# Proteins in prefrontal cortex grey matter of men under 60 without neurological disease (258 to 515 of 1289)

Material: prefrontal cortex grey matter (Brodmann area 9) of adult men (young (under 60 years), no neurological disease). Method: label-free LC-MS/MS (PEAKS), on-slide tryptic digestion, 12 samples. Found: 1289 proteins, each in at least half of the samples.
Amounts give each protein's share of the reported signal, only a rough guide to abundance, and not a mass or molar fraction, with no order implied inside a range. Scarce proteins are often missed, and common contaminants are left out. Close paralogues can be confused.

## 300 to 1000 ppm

• AARS1
• ACOT7
• ACTN1
• ACTN4
• ADD2
• AHCY
• AK1
• ALDH7A1
• ANXA5
• AQP4
• ARPC4
• ATL1
• ATP1B2
• ATP2A2
• ATP2B4
• ATP5ME
• ATP5MK
• ATP6V1C1
• ATP6V1D
• BASP1
• BCAN
• CALR
• CAMK2B
• CAMKV
• CAP1
• CAP2
• CCT2
• CCT3
• CCT4
• CCT6A
• CCT7
• CCT8
• CISD1
• CKM
• CLTA
• CLTB
• CORO1A
• CSRP1
• CYCS
• DCLK1
• DNAJC5
• DPP6
• DPYSL3
• EEF1A2
• EEF2
• EIF4A2
• ETFB
• FABP3
• FARSB
• FASN
• FBXO2
• GDAP1
• GDI2
• GPM6B
• GSTO1
• HADHA
• HBD
• HINT1
• HNRNPK
• HNRNPU
• HPRT1
• HSP90B1
• HSPA4
• HSPA5
• IDH3B
• KBTBD11
• LANCL1
• LGALS1
• LSAMP
• MAOB
• MAP2K1
• MAP6
• MGST3
• MYH10
• NAPG
• NCAM2
• NCKAP1
• NDUFA10
• NDUFA5
• NDUFS3
• NDUFV2
• NEGR1
• NIPSNAP1
• NIPSNAP2
• NME1
• OMG
• OTUB1
• PAFAH1B1
• PEA15
• PGM1
• PHF24
• PHGDH
• PLCB1
• PRNP
• PSAP
• PSAT1
• PSD3
• PTPRZ1
• PURA
• RAB10
• RAB2A
• RAP1GDS1
• RAP2A
• RUFY3
• S100B
• SDHA
• SDHB
• SEPTIN2
• SEPTIN9
• SH3GLB2
• SIRPA
• SLC12A5
• SLC17A7
• SLC25A5
• SLC25A6
• SLC3A2
• SNCG
• SPTBN2
• SRI
• STIP1
• SUCLA2
• SYNGR1
• TALDO1
• TCP1
• TOMM70
• UGP2
• UQCRB
• UQCRQ
• VPS35
• WDR1

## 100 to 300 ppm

• ACLY
• ACTN2
• ADD3
• ADH5
• AKAP12
• AKR1B1
• ALDH4A1
• ALDH9A1
• AP2A2
• APMAP
• ARL6IP5
• ARPC1A
• ARPC2
• ATP5MF
• BAIAP2
• BSG
• BSN
• C1QBP
• CACNA2D1
• CADPS
• CAMK2D
• CAMK2G
• CCT5
• CD81
• CDC37
• CHCHD3
• CKAP5
• CLU
• CNRIP1
• CNTNAP2
• COX6A1
• COX7A2
• CTNNA2
• CYB5R3
• CYFIP2
• CYRIB
• DBN1
• DCTN1
• DCTN2
• DDX1
• DECR1
• DNAJC6
• DNM3
• DPYSL4
• DSTN
• EEF1G
• EFHD2
• ERMN
• FLOT2
• GABARAPL2
• GANAB
• GATD3
• GNAQ
• GNAS
• GPD2
• GSTM3
• HACD3
• HAPLN2
• HNRNPA3
• HSPA1L
• HSPA2
• HSPB1
• IDH3G
• IQSEC1
• KIAA0513
• LETM1
• LMNA
• LRPPRC
• MAPRE2
• ME3
• MTCH2
• NCAN
• NDUFA12
• NDUFA2
• NDUFA6
• NDUFA8
• NDUFB10
• NDUFB11
• NDUFB3
• NDUFB4
• NDUFB8
• NDUFC2
• NDUFS4
• NDUFS7
• NDUFS8
• NRGN
• OGDH
• OLA1
• OPCML
• P4HB
• PAK1
• PDHX
• PDXP
• PFKL
• PGD
• PGM2L1
• PGRMC1
• PHYHIP
• PHYHIPL
• PPP3CB
• PPP3R1
• PRKAR2B
• PRKCB
• PSMD11
• PTPA
• PYGM
• RAB14
• RAB3A
• RAB5C
• RALA
• RAN
• REEP5
• RHOB
• RIDA
• RPS3
• SARS1
• SKP1
• SLC25A22
• SUCLG1
• SV2B
• SYNGR3
• SYNPO
• TF
• TMOD2
• TPM3
• TTYH2
• TUBA8
• USP5